**PS 18:1_20:2**

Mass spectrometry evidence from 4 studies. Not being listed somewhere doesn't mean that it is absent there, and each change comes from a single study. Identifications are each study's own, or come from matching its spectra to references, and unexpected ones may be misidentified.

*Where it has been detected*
• tongue (Homo sapiens) | 1 study
• adrenal gland (Mus musculus) | 1 study
• ear skin (Mus musculus) | 1 study
• heart (Mus musculus) | 1 study
• bone marrow-derived macrophages (Mus musculus) | 1 study

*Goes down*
• adrenal gland of 8-10 week old male C57BL/6J mice; Fads2 knockout vs wild type: 2.2x (n=3)
• ear skin of 8-10 week old male C57BL/6J mice; Fads2 knockout vs wild type: 1.6x (n=3)